Oryctolagus cuniculus Golgi brefeldin A resistant guanine nucleotide exchange factor 1 (GBF1) [A0A5F9DK95]

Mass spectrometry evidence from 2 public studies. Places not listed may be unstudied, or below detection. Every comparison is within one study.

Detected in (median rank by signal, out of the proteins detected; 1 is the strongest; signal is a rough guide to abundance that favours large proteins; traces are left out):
- heart left ventricle — rank 2100 of 4300 (1 study)

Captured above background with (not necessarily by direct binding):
- Atp5 presequence-DHFR pull-down vs DHFR alone, in anti-DHFR immunoprecipitates from rabbit reticulocyte lysate containing in vitro synthesized DHFR: quantified only in Atp5-DHFR (n=3)
- Su9 presequence-DHFR pull-down vs DHFR alone, in anti-DHFR immunoprecipitates from rabbit reticulocyte lysate containing in vitro synthesized DHFR: quantified only in Su9-DHFR (n=3)